**atp5f1d (ATP synthase F1 subunit delta), Xenopus tropicalis**

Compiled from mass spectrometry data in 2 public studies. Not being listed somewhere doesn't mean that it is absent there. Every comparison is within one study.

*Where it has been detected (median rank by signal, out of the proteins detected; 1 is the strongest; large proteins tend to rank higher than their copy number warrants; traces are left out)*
- back skin [no. 850 of 2100 (1 study)]
- toe tip [no. 910 of 2300 (1 study)]
- toe tip with claw [no. 1000 of 2100 (1 study)]
- embryo [no. 1000 of 1900 (1 study)]